Plasma lipids in former smokers versus never smokers in the COPDGene cohort

This comparison sets plasma from people in the COPDGene study who had quit smoking against plasma from never-smoking controls. The cohort's smokers are aged 45 to 80 with at least ten pack-years of exposure, and many have COPD. Metabolites were measured with the lipid-focused positive-ion method of a commercial untargeted platform.

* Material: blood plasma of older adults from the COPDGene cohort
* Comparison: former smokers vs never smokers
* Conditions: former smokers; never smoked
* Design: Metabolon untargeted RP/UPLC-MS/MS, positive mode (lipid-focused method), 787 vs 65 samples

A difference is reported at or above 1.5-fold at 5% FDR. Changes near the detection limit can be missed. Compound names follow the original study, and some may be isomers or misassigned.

Of 199 compounds compared, none was higher and 1 lower in “former smokers” than in “never smoked”.

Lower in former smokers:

| Name | Fold | Consistent replicates | q |
| --- | --- | --- | --- |
| beta-Cryptoxanthin | 1.8x | 633/787 | 6e-08 |

Beta-cryptoxanthin, a fruit-derived carotenoid, is the row that is lower in former smokers. Former smokers in this cohort often have COPD while never smokers were healthy controls, so diet and disease as well as past smoking may underlie the difference.